Tb927.11.1740 – intraflagellar transport protein 88 in Trypanosoma brucei

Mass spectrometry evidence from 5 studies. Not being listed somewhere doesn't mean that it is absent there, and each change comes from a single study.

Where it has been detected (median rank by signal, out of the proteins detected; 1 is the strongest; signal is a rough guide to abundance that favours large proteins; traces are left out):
bloodstream form | #530 of 3900 (1 study)
cultured cells | #600 of 3700 (4 studies, 270 to 1100)

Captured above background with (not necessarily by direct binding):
streptavidin pull-downs from Trypanosoma brucei bloodstream forms; CARP3-BirA* proximity labelling vs control: 5.4× (n=3)